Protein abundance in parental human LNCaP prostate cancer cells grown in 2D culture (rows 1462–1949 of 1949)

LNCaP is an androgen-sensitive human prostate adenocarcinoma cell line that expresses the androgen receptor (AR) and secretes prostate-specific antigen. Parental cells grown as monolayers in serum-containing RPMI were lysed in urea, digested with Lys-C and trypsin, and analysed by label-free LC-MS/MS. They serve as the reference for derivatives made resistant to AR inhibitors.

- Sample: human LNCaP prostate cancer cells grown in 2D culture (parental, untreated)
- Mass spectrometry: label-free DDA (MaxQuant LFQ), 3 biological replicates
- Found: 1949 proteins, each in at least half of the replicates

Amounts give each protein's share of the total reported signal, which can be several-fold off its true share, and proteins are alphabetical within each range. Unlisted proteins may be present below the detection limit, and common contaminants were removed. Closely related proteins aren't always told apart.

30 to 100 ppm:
- AACS
- ABCF1
- ABRACL
- ACAD8
- ACOT7
- ADISSP
- ADNP
- ADSS2
- AHCYL1/AHCYL2
- AMACR
- AP1G1
- AP1M2
- AP2A1
- AP3D1
- ARFGAP1
- ARFIP2
- ARPIN
- ATP6V0D1
- ATP6V1H
- BAG3
- BAIAP2
- BAIAP2L1
- BAZ1B
- BCKDHA
- BIN1
- BRCC3
- BRIX1
- C12orf57
- C8orf82
- CCDC51
- CCNT1
- CD81
- CDC5L
- CDK5RAP3
- CELF1
- CHDH
- CHLSN
- CISD2
- CLGN
- CMAS
- CMC2
- CNPY3
- COA7
- COASY
- COL3A1
- COPG2
- COPS7B
- CORO7/PAM16
- COX20
- CPPED1
- CRELD2
- CRIP2
- CSTF1
- CSTF2
- CTBS
- CTH
- CWC15
- CYB5R1
- CYFIP1/CYFIP2
- CYP51A1
- DAD1
- DAP3
- DDAH2
- DDI2
- DDRGK1
- DDX39A
- DDX54
- DECR2
- DHODH
- DHPS
- DNAJC9
- DNMT1
- DPM3
- DRG1
- DUSP3
- DYNLL1
- DYNLRB1/DYNLRB2
- EDC4
- EIF4EBP1
- EIF4EBP2
- ELAC2
- EMC2
- ENSA
- EPM2AIP1
- EPN1
- ERO1A
- EXOSC2
- FAAH
- FAM98A
- FIP1L1
- FN1
- GAGE13/GAGE2D/GAGE2A/…
- GAGE2E/GAGE12F/GAGE12I/…
- GALNT2
- GCDH
- GIPC1
- GLG1
- GLRX5
- GMFB
- GNB1
- GNL2
- GNPDA2
- GORASP2
- GPD2
- GPHN
- GRN
- GSTK1
- GSTZ1
- GTF2E1
- GTF2F2
- GTPBP10
- H1-2
- HCCS
- HDAC1
- HDAC2
- HEXIM1
- HIBCH
- HMGCL
- HOOK1
- HTATSF1
- IDH3B
- IDH3G
- IMPA1
- IRF2BP2
- IRF2BPL
- ISCU
- ISOC1
- ITPA
- LAMTOR1
- LCP1
- LIMA1
- LIMS1
- LIN7C
- LSM14A
- LSM6
- LYPLA2
- MAD2L1
- MAGT1
- MAP7
- MAZ
- MBLAC2
- MGMT
- MLH1
- MMUT
- MRPL13
- MRPL14
- MRPL2
- MRPL21
- MRPL22
- MRPL24
- MRPL3
- MRPL30
- MRPL32
- MRPL38
- MRPL4
- MRPL41
- MRPL48
- MRPL9
- MRPS2
- MRPS26
- MRPS31
- MRPS34
- MRPS6
- MSN
- MTARC1
- MTX1
- NAA10
- NAGA
- NCAPG
- NCAPH
- NCBP1
- NDUFA12
- NDUFA2
- NDUFB3
- NDUFB7
- NDUFC2/NDUFC2-KCTD14
- NEK9
- NFS1
- NHERF2
- NHP2
- NIBAN2
- NIFK
- NLE1
- NOP10
- NOP16
- NTMT1
- NUP35
- NUP50
- NUP88
- OCIAD2
- OGA
- OGT
- OTUD6B
- OXSM
- OXSR1
- PAF1
- PCYT1B/PCYT1A
- PDHX
- PELO
- PGM3
- PGRMC2
- PHAX
- PHF6
- PICALM
- PIN4
- PIP4K2C
- PITPNA
- PITPNB
- PLCB4
- PLRG1
- POLDIP3
- POLR2C
- POLR2E
- POP1
- POR
- PPCS
- PPID
- PPIH
- PPIL4
- PPM1A
- PPP1CC
- PPP1R12A
- PPP1R7
- PPP1R8
- PPP6C
- PPP6R3
- PREP
- PRKACB
- PRPF6
- PRPS1
- PRPS2
- PRPSAP2
- PRRC1
- PSMG1
- PTGFRN
- PTGR1
- PTMA
- PTPRF
- PTRH2
- PURB
- QARS1
- RAB11B
- RAB18
- RAB1B
- RAB21
- RABGGTA
- RBBP9
- RBM17
- RBX1
- RFC1
- RFC4
- RMDN3
- RNF114
- RPL37
- RPP30
- RRM2
- SAE1
- SAMM50
- SAR1A
- SBDS
- SCAMP1
- SEC24A
- SEC63
- SEH1L
- SH3BGRL
- SIL1
- SLC25A13
- SLC25A22
- SMARCC1
- SMNDC1
- SNRPB2
- SNTB2
- SNW1
- SNX6
- STEAP2
- SUCLA2
- TBCD
- TBL1XR1/TBL1Y/TBL1X
- TBL3
- TBRG4
- TCERG1
- TFB2M
- THEM6
- THOC7
- THYN1
- TIAL1
- TK1
- TLE5
- TM7SF2
- TMED4
- TMEM109
- TMT1A
- TMX1
- TNPO2
- TOLLIP
- TOM1
- TOMM22
- TOMM34
- TPMT
- TSPO
- TTC1
- TUBG1/TUBG2
- TWF2
- UACA
- UBA52
- UBAP2
- UBE2D2/UBE2D3
- UBE2T
- UBE3A
- UBL5
- UBQLN4
- UGP2
- UROD
- USP15
- USP39
- USP9X/USP9Y
- VAMP3/VAMP2
- VAMP8
- VNN1
- VPS26B
- WBP2
- WDR43
- WDR82
- XPOT
- YARS2
- ZC3H14
- ZNF326
- ZNF787
- ZPR1
- ZYX

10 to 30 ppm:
- AAAS
- AADAT
- AASDHPPT
- ABCD3
- AKT1S1
- ARFGEF1
- ARL1
- ASMTL
- ATG7
- ATPAF1
- ATPAF2
- BPNT2
- BUD31
- CBR4
- CCDC50
- CDK11B
- CDK2AP1/CDK2AP2
- CDK5
- CDK9
- CHAMP1
- CHMP5
- COBLL1
- CTPS2
- DAP
- DCK
- DDX27
- DLG1
- DPM1
- EIF2AK2
- EIF2B3
- EPHX2
- EPS15
- EPS8L2
- FAIM
- FYCO1
- GALK2
- GALNT3
- GCC2
- GFM2
- GLYATL1
- GMPPA
- GMPR2
- GOLGA2
- GSTT2B/GSTT2
- HACD2
- HNRNPLL
- HOOK2
- HPRT1
- HSPA14
- HYPK
- IGBP1
- INTS3
- JAGN1
- KPNA1
- LSG1
- LSM4
- MAPK14
- MAX
- MECR
- MIA2
- MRE11
- MRPL47
- MRPL55
- MTHFS
- NDUFA11
- NEMF
- NFIC
- NHSL3
- NLRP2
- NUBP1
- NUP107
- NUP37
- NUP85
- NVL
- OSBPL8
- PCCB
- PCM1
- PCYT2
- PELP1
- POGZ
- POLR2B
- PPP1R10
- PRKAR2B
- PRPF38A
- PRPF4
- PRRC2C
- RAB10
- RAB5B
- RAB8A
- RABEP2
- RABGGTB
- RAD21
- RBM12B
- RFC3
- RHOA
- RHOC
- RPL26L1
- RRP1
- RTF2
- SAMHD1
- SCLY
- SCPEP1
- SEC62
- SHC1
- SLC1A5
- SNAPIN
- SQOR
- SRA1
- SREK1
- STAG2
- STRN3
- SURF4
- SURF6
- SYNCRIP
- TATDN1
- TBC1D15
- THOC2
- THUMPD3
- TMEM263
- TOM1L2
- UBA5
- UBE2C
- UBE2G1
- UGT2B17
- UNG
- UTP14A
- WARS2
- WDR36
- WDR5
- XPO5
- YTHDF3
- ZC3H11A
- ZC3H15
- ZFP91
- ZNF217
- ZNF362/ZNF384
- ZNRD2

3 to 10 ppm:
- AGA
- ARMT1
- CRNKL1
- DDX28
- EML4
- FANCI
- FN3KRP
- GTF3C5
- HDHD2
- HMGN4
- KIF1A/KIF1C/KIF1B
- MAGED2
- PRCP
- RBM15
- RCHY1
- SEPTIN6
- SLC4A1AP
- TIMM17A
- TRAF2
- USP54

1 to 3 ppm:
- ZBTB10